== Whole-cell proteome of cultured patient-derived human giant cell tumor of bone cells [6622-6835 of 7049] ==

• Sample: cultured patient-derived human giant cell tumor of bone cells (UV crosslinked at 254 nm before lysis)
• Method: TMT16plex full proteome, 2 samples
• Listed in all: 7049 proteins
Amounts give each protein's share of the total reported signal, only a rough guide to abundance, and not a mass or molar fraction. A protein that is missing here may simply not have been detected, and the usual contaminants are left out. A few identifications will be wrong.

• NEMP1, Nuclear envelope integral membrane protein 1 [O14524] — 5.6 ppm
• RP9, Retinitis pigmentosa 9 protein [Q8TA86] — 5.5 ppm, detected in 1 of 2
• ENTPD6, Ectonucleoside triphosphate diphosphohydrolase 6 [H0Y3D0] — 5.5 ppm
• TRAPPC2, Trafficking protein particle complex subunit 2 [P0DI81] — 5.5 ppm
• MYC, Myc proto-oncogene protein [P01106] — 5.5 ppm
• ADGB, Androglobin [Q8N7X0] — 5.5 ppm, detected in 1 of 2
• TTC7A, Tetratricopeptide repeat domain 7A, isoform CRA_a [G5E9G4] — 5.5 ppm
• OAS2, 2'-5'-oligoadenylate synthase 2 [A0A087X0V5] — 5.4 ppm
• TPD52, Tumor protein D52 [P55327] — 5.4 ppm
• VEZT, Vezatin [F8W8C2] — 5.4 ppm
• KIAA0100, KIAA0100, isoform CRA_a [K7EQ86] — 5.4 ppm
• KMT2D, Histone-lysine N-methyltransferase 2D [O14686] — 5.4 ppm
• NAA40, N-alpha-acetyltransferase 40 [Q86UY6] — 5.4 ppm
• BTBD10, BTB (POZ) domain containing 10, isoform CRA_c [B7Z503] — 5.4 ppm
• EPC1, Enhancer of polycomb homolog 1 [Q9H2F5] — 5.4 ppm
• SYTL2, Synaptotagmin-like protein 2 [A0A0U1RR07] — 5.4 ppm
• CHDH, Choline dehydrogenase, mitochondrial [Q8NE62] — 5.4 ppm
• MAP3K5, Mitogen-activated protein kinase kinase kinase 5 [Q99683] — 5.3 ppm
• HIVEP2, Transcription factor HIVEP2 [P31629] — 5.3 ppm
• AP5S1, AP-5 complex subunit sigma-1 [Q9NUS5] — 5.3 ppm
• EDEM1, ER degradation-enhancing alpha-mannosidase-like protein 1 [Q92611] — 5.3 ppm, detected in 1 of 2
• MPHOSPH9, M-phase phosphoprotein 9 [Q99550] — 5.3 ppm
• ZNF7, Zinc finger protein 7 [F5H290] — 5.3 ppm
• CCNL2, Cyclin-L2 [Q96S94] — 5.3 ppm
• MSMO1, Methylsterol monooxygenase 1 [Q15800] — 5.3 ppm
• CTU1, Cytoplasmic tRNA 2-thiolation protein 1 [Q7Z7A3] — 5.2 ppm
• SLC8A1, Sodium/calcium exchanger 1 [P32418] — 5.2 ppm
• PHLDA2, Pleckstrin homology-like domain family A member 2 [Q53GA4] — 5.2 ppm
• TFE3, Transcription factor E3 [P19532] — 5.2 ppm
• ADAM12, Disintegrin and metalloproteinase domain-containing protein 12 [O43184] — 5.2 ppm
• PHF12, PHD finger protein 12 [Q96QT6] — 5.2 ppm
• AREL1, Apoptosis-resistant E3 ubiquitin protein ligase 1 [G3V2B5] — 5.2 ppm
• CD164, Sialomucin core protein 24 [D6R9B4] — 5.2 ppm
• MED31, Mediator of RNA polymerase II transcription subunit 31 [I3L2J1] — 5.2 ppm
• RFX7, DNA-binding protein RFX7 [H0YLX2] — 5.2 ppm
• TIAM1, Rho guanine nucleotide exchange factor TIAM1 [Q13009] — 5.1 ppm
• CDH6, Cadherin-6 [D6RF86] — 5.1 ppm
• TEP1, Telomerase protein component 1 [G3V5X7] — 5.1 ppm
• ATP8B2, Phospholipid-transporting ATPase ID [P98198] — 5.1 ppm
• MEX3A, RNA-binding protein MEX3A [A1L020] — 5.1 ppm
• DHRSX, Polyprenol dehydrogenase [Q8N5I4] — 5.1 ppm
• STK32C, Serine/threonine-protein kinase 32C [Q86UX6] — 5.1 ppm
• MLST8, Target of rapamycin complex subunit LST8 [Q9BVC4] — 5.1 ppm
• AMPD3, AMP deaminase 3 [E9PKC5] — 5.1 ppm
• MARS2, Methionine--tRNA ligase, mitochondrial [Q96GW9] — 5 ppm
• CD58, CD58 antigen, (Lymphocyte function-associated antigen 3), isoform CRA_c [B1AMW1] — 5 ppm
• TMEM120A, Transmembrane protein 120A [A0A024R4K9] — 5 ppm
• MSL3, MSL complex subunit 3 [Q8N5Y2] — 5 ppm
• ZBTB33, Transcriptional regulator Kaiso [Q86T24] — 5 ppm
• RWDD2A, RWD domain-containing protein 2A [Q9UIY3] — 5 ppm
• M0R2C6, serine--tRNA ligase — 5 ppm
• CHIC2, Cysteine-rich hydrophobic domain-containing protein 2 [D6RDW7] — 5 ppm, detected in 1 of 2
• CCDC97, Coiled-coil domain-containing protein 97 [Q96F63] — 5 ppm
• LTBR, Tumor necrosis factor receptor superfamily member 3 [P36941] — 5 ppm, detected in 1 of 2
• CDK8, Cyclin-dependent kinase 8 [P49336] — 5 ppm
• CEPT1, Choline/ethanolaminephosphotransferase 1 [A0A0C4DGS9] — 5 ppm
• HAUS7, HAUS augmin-like complex subunit 7 [H7BZF8] — 5 ppm
• LYSMD1, LysM and putative peptidoglycan-binding domain-containing protein 1 [Q96S90] — 4.9 ppm
• MIB2, E3 ubiquitin-protein ligase MIB2 [D6RAZ0] — 4.9 ppm, detected in 1 of 2
• ZNF414, Zinc finger protein 414 [M0R0Q5] — 4.9 ppm
• ERCC6, DNA excision repair protein ERCC-6 [Q03468] — 4.9 ppm
• PALD1, Paladin [Q9ULE6] — 4.9 ppm
• BDP1, Transcription factor TFIIIB component B'' homolog [A0A0A0MRX7] — 4.9 ppm, detected in 1 of 2
• DPY19L3, Protein C-mannosyl-transferase DPY19L3 [Q6ZPD9] — 4.9 ppm
• MYL1, Myosin light chain 1/3, skeletal muscle isoform [P05976] — 4.9 ppm
• ADAMTS2, A disintegrin and metalloproteinase with thrombospondin motifs 2 [O95450] — 4.9 ppm
• SCD5, Stearoyl-CoA desaturase 5 [Q86SK9] — 4.8 ppm, detected in 1 of 2
• GSTCD, Glutathione S-transferase C-terminal domain-containing protein [Q8NEC7] — 4.8 ppm
• GRB10, Growth factor receptor-bound protein 10 [C9JTW6] — 4.8 ppm, detected in 1 of 2
• NR2C1, Nuclear receptor subfamily 2 group C member 1 [A0A087WUK4] — 4.8 ppm
• ANKRD39, Ankyrin repeat domain-containing protein 39 [Q53RE8] — 4.8 ppm
• ADCY9, Adenylate cyclase type 9 [I3NI20] — 4.8 ppm
• ATE1, Arginyl-tRNA--protein transferase 1 [B4E107] — 4.8 ppm, detected in 1 of 2
• SLC9A6, Sodium/hydrogen exchanger 6 [Q92581] — 4.8 ppm
• EFEMP2, EGF-containing fibulin-like extracellular matrix protein 2 [E9PI47] — 4.8 ppm
• KLHL21, Kelch-like protein 21 [Q9UJP4] — 4.8 ppm
• SPRY2, Protein sprouty homolog 2 [A0A0A0MTG9] — 4.8 ppm, detected in 1 of 2
• RSAD1, Radical S-adenosyl methionine domain-containing protein 1, mitochondrial [H0Y934] — 4.8 ppm
• SECISBP2, Selenocysteine insertion sequence-binding protein 2 [Q5HYY5] — 4.8 ppm
• FBXL8, F-box/LRR-repeat protein 8 [E5RIS0] — 4.8 ppm
• DDX60, Probable ATP-dependent RNA helicase DDX60 [Q8IY21] — 4.8 ppm
• PAPOLG, Poly(A) polymerase gamma [Q9BWT3] — 4.7 ppm
• USP53, Ubiquitin carboxyl-terminal hydrolase 53 [Q70EK8] — 4.7 ppm
• SMAD1, Mothers against decapentaplegic homolog 1 [Q15797] — 4.7 ppm
• RC3H2, Roquin-2 [Q9HBD1] — 4.7 ppm, detected in 1 of 2
• CYB5R4, Cytochrome b5 reductase 4 [Q7L1T6] — 4.7 ppm
• AGGF1, Angiogenic factor with G patch and FHA domains 1 [Q8N302] — 4.7 ppm
• AIF1L, Allograft inflammatory factor 1-like [Q9BQI0] — 4.7 ppm, detected in 1 of 2
• IFNGR1, Interferon gamma receptor 1 [P15260] — 4.7 ppm, detected in 1 of 2
• SFRP1, Secreted frizzled-related protein 1 [Q8N474] — 4.7 ppm
• DCAF10, DDB1- and CUL4-associated factor 10 [Q5QP82] — 4.7 ppm, detected in 1 of 2
• HDAC4, Histone deacetylase 4 [P56524] — 4.7 ppm
• TOR2A, Torsin-2A [Q5JU69] — 4.7 ppm
• ELP5, Elongator complex protein 5 [I3L1Q3] — 4.7 ppm
• PAAT, ATPase PAAT [Q9H8K7] — 4.7 ppm
• CCBE1, Collagen and calcium-binding EGF domain-containing protein 1 [A0A0A0MS88] — 4.6 ppm, detected in 1 of 2
• CREB3L1, Cyclic AMP-responsive element-binding protein 3-like protein 1 [H0YEU7] — 4.6 ppm
• MEF2C, Myocyte-specific enhancer factor 2C [A0A0R4J2G5] — 4.6 ppm
• CD99, CD99 antigen [A0A096LP69] — 4.6 ppm
• PLEKHG2, Pleckstrin homology domain-containing family G member 2 [H7BXC7] — 4.6 ppm
• TAF10, Transcription initiation factor TFIID subunit 10 [Q12962] — 4.6 ppm
• TWSG1, Twisted gastrulation protein homolog 1 [J3QS03] — 4.6 ppm
• ABHD18, Protein ABHD18 [B7WP89] — 4.6 ppm, detected in 1 of 2
• COP1, E3 ubiquitin-protein ligase COP1 [Q8NHY2] — 4.5 ppm
• P4HA3, Prolyl 4-hydroxylase subunit alpha-3 [Q7Z4N8] — 4.5 ppm
• TECPR1, Tectonin beta-propeller repeat-containing protein 1 [Q7Z6L1] — 4.5 ppm
• CDCA3, Cell division cycle-associated protein 3 [Q99618] — 4.5 ppm
• TLCD3A, TLC domain-containing protein 3A [Q8TBR7] — 4.5 ppm
• PIH1D1, PIH1 domain-containing protein 1 [M0QYA2] — 4.5 ppm
• PRDM15, PR domain zinc finger protein 15 [E7ER26] — 4.5 ppm
• MRPL52, Large ribosomal subunit protein mL52 [Q86TS9] — 4.5 ppm, detected in 1 of 2
• TNFAIP3, Tumor necrosis factor alpha-induced protein 3 [A0A087WU80] — 4.5 ppm
• SERINC1, Serine incorporator 1 [Q9NRX5] — 4.5 ppm
• CHN1, N-chimaerin [P15882] — 4.5 ppm
• PYGO2, Pygopus homolog 2 [Q9BRQ0] — 4.5 ppm
• PRELID1, PRELI domain-containing protein 1, mitochondrial [Q9Y255] — 4.4 ppm
• MLPH, Melanophilin [Q9BV36] — 4.4 ppm
• STK17A, Serine/threonine-protein kinase 17A [Q9UEE5] — 4.4 ppm
• KCTD20, BTB/POZ domain-containing protein KCTD20 [Q7Z5Y7] — 4.4 ppm
• FAM193B, Protein FAM193B [H0YCX2] — 4.4 ppm, detected in 1 of 2
• MUM1, PWWP domain-containing protein MUM1 [A0A0D9SGJ8] — 4.4 ppm
• JADE2, Protein Jade-2 [A0A0C4DFT8] — 4.4 ppm
• PLEKHM1, Pleckstrin homology domain-containing family M member 1 [Q9Y4G2] — 4.4 ppm
• CMIP, C-Maf-inducing protein [A0A087WU05] — 4.4 ppm
• SLC2A3, Solute carrier family 2, facilitated glucose transporter member 3 [P11169] — 4.4 ppm, detected in 1 of 2
• STOML1, Stomatin-like protein 1 [H3BST3] — 4.4 ppm
• DNAJB5, DnaJ homolog subfamily B member 5 [H0YFL9] — 4.4 ppm
• WDR60, WD repeat-containing protein 60 [H7C022] — 4.3 ppm
• ARL6IP4, ADP-ribosylation factor-like protein 6-interacting protein 4 [A0A0C4DG62] — 4.3 ppm
• ASB1, Ankyrin repeat and SOCS box protein 1 [B9A047] — 4.3 ppm
• HOXC4, Homeobox protein Hox-C4 [P09017] — 4.3 ppm
• PPP1R3D, Protein phosphatase 1 regulatory subunit 3D [O95685] — 4.3 ppm
• METTL21A, Protein N-lysine methyltransferase METTL21A [C9JES0] — 4.3 ppm
• TRMT112, Multifunctional methyltransferase subunit TRM112-like protein [F5GX77] — 4.3 ppm
• PTX3, Pentraxin-related protein PTX3 [P26022] — 4.3 ppm, detected in 1 of 2
• ALKBH4, Alpha-ketoglutarate-dependent dioxygenase alkB homolog 4 [Q9NXW9] — 4.3 ppm
• NARF, Nuclear prelamin A recognition factor [A0A088AWN8] — 4.2 ppm
• BACE1, Beta-secretase 1 [P56817] — 4.2 ppm
• RBL2, Retinoblastoma-like protein 2 [A0A0A0MTM7] — 4.2 ppm, detected in 1 of 2
• SLC41A3, Solute carrier family 41 member 3 [D6R9S7] — 4.2 ppm
• FAM193A, Protein FAM193A [E7EUR8] — 4.2 ppm, detected in 1 of 2
• HTRA3, Serine protease HTRA3 [P83110] — 4.2 ppm, detected in 1 of 2
• RETREG3, Reticulophagy regulator 3 [Q86VR2] — 4.2 ppm, detected in 1 of 2
• ADAMTSL1, ADAMTS-like protein 1 [Q8N6G6] — 4.2 ppm
• MAP4K3, Mitogen-activated protein kinase kinase kinase kinase 3 [Q8IVH8] — 4.2 ppm
• RBM4B, RNA-binding protein 4B [Q9BQ04] — 4.2 ppm
• AKIRIN2, Akirin-2 [Q53H80] — 4.2 ppm, detected in 1 of 2
• MAP2, Microtubule-associated protein 2 [P11137] — 4.2 ppm
• PALM, Paralemmin-1 [O75781] — 4.2 ppm
• HGSNAT, Heparan-alpha-glucosaminide N-acetyltransferase [Q68CP4] — 4.2 ppm
• JPH1, Junctophilin-1 [Q9HDC5] — 4.2 ppm
• ALKBH8, tRNA (carboxymethyluridine(34)-5-O)-methyltransferase ALKBH8 [Q96BT7] — 4.2 ppm, detected in 1 of 2
• KLHL13, Kelch-like protein 13 [A0A0C4DG99] — 4.2 ppm
• ATF1, Cyclic AMP-dependent transcription factor ATF-1 [P18846] — 4.1 ppm
• SARM1, Sterile alpha and TIR motif-containing protein 1 [J3KSG7] — 4.1 ppm, detected in 1 of 2
• DCAF5, DDB1- and CUL4-associated factor 5 [Q96JK2] — 4.1 ppm
• SEPSECS, O-phosphoseryl-tRNA(Sec) selenium transferase [Q9HD40] — 4.1 ppm
• KLF12, Krueppel-like factor 12 [A0A0A0MRU8] — 4.1 ppm
• AMMECR1, Nuclear protein AMMECR1 [Q9Y4X0] — 4.1 ppm
• COQ10B, Coenzyme Q-binding protein COQ10 homolog B, mitochondrial [B8ZZV9] — 4.1 ppm, detected in 1 of 2
• ZNF655, Zinc finger protein 655 [Q8N720] — 4.1 ppm
• ATP8B1, Phospholipid-transporting ATPase IC [O43520] — 4.1 ppm
• AP4S1, AP-4 complex subunit sigma-1 [G3V3X7] — 4 ppm, detected in 1 of 2
• CDKN1B, Cyclin-dependent kinase inhibitor 1B [P46527] — 4 ppm
• C20orf27, UPF0687 protein C20orf27 [H7BYU9] — 4 ppm, detected in 1 of 2
• MAOA, Amine oxidase [flavin-containing] A [P21397] — 4 ppm
• WASF3, Actin-binding protein WASF3 [Q9UPY6] — 4 ppm
• DISP3, Protein dispatched homolog 3 [Q9P2K9] — 4 ppm, detected in 1 of 2
• IDUA, Alpha-L-iduronidase [D6R9D5] — 4 ppm, detected in 1 of 2
• SKI, Ski oncogene [P12755] — 4 ppm
• CCNT2, Cyclin-T2 [O60583] — 4 ppm
• ANGPTL4, Angiopoietin-related protein 4 [Q9BY76] — 4 ppm
• APPBP2, Amyloid protein-binding protein 2 [Q92624] — 4 ppm
• CLGN, Calmegin [O14967] — 3.9 ppm
• DCHS2, Protocadherin-23 [Q6V1P9] — 3.9 ppm, detected in 1 of 2
• ATAT1, Alpha-tubulin N-acetyltransferase 1 [Q5SQI0] — 3.9 ppm
• ST3GAL4, CMP-N-acetylneuraminate-beta-galactosamide-alpha-2,3-sialyltransferase 4 [E9PQZ2] — 3.9 ppm
• MTMR3, Myotubularin related protein 3, isoform CRA_e [G5E953] — 3.9 ppm
• NPRL3, Nitrogen permease regulator 3-like protein [B7Z6Q0] — 3.9 ppm, detected in 1 of 2
• OLFML2B, Olfactomedin-like protein 2B [F2Z3N3] — 3.9 ppm
• BBS1, BBSome complex member BBS1 [Q8NFJ9] — 3.9 ppm, detected in 1 of 2
• MEGF8, Multiple epidermal growth factor-like domains protein 8 [Q7Z7M0] — 3.9 ppm, detected in 1 of 2
• FBXL12, F-box/LRR-repeat protein 12 [Q9NXK8] — 3.9 ppm, detected in 1 of 2
• DPAGT1, UDP-N-acetylglucosamine--dolichyl-phosphate N-acetylglucosaminephosphotransferase [Q9H3H5] — 3.9 ppm
• GAS6, Growth arrest-specific protein 6 [Q14393] — 3.8 ppm
• TMEM131L, Transmembrane protein 131-like [A2VDJ0] — 3.8 ppm, detected in 1 of 2
• PIK3CD, Phosphatidylinositol 4,5-bisphosphate 3-kinase catalytic subunit delta isoform [O00329] — 3.8 ppm
• MRS2, Magnesium transporter MRS2 homolog, mitochondrial [Q9HD23] — 3.8 ppm
• YY1AP1, YY1-associated protein 1 [Q9H869] — 3.8 ppm
• TNRC18, Trinucleotide repeat-containing gene 18 protein [H7C177] — 3.8 ppm
• TCF4, Transcription factor 4 [A0A0D9SG78] — 3.8 ppm
• SSBP4, Single-stranded DNA-binding protein 4 [Q9BWG4] — 3.8 ppm
• DDX59, Probable ATP-dependent RNA helicase DDX59 [Q5T1V6] — 3.7 ppm
• KLF16, Krueppel-like factor 16 [Q9BXK1] — 3.7 ppm
• APOBEC3D, DNA dC->dU-editing enzyme APOBEC-3D [Q96AK3] — 3.7 ppm
• RNF4, E3 ubiquitin-protein ligase RNF4 [P78317] — 3.7 ppm
• STON1-GTF2A1L, Protein STON1-GTF2A1L [A0A0A6YYG5] — 3.7 ppm
• CCDC174, Coiled-coil domain-containing protein 174 [A0A087WYA9] — 3.7 ppm, detected in 1 of 2
• ARHGAP23, Rho GTPase-activating protein 23 [Q9P227] — 3.7 ppm
• SULT1E1, Sulfotransferase [H0Y8G0] — 3.6 ppm
• AUTS2, Autism susceptibility gene 2 protein [A0A087WVB5] — 3.6 ppm
• CLCN5, H(+)/Cl(-) exchange transporter 5 [P51795] — 3.6 ppm
• CDC26, Anaphase-promoting complex subunit CDC26 [Q8NHZ8] — 3.6 ppm
• ZKSCAN8, Zinc finger protein with KRAB and SCAN domains 8 [Q15776] — 3.6 ppm
• AS3MT, Arsenite methyltransferase [Q9HBK9] — 3.6 ppm
• THBD, Thrombomodulin [P07204] — 3.6 ppm
• TNRC6C, Trinucleotide repeat-containing gene 6C protein [Q9HCJ0] — 3.5 ppm
• COL18A1, Collagen alpha-1(XVIII) chain [H7BXV5] — 3.5 ppm
• SLFN11, Schlafen family member 11 [Q7Z7L1] — 3.5 ppm
• RAD54B, DNA repair and recombination protein RAD54B [Q9Y620] — 3.5 ppm, detected in 1 of 2
• MARCHF7, E3 ubiquitin-protein ligase MARCHF7 [Q9H992] — 3.5 ppm
• ITM2C, Integral membrane protein 2C [C9JG41] — 3.5 ppm, detected in 1 of 2
• CNKSR3, Connector enhancer of kinase suppressor of ras 3 [Q6P9H4] — 3.5 ppm
• GANC, Neutral alpha-glucosidase C [Q8TET4] — 3.4 ppm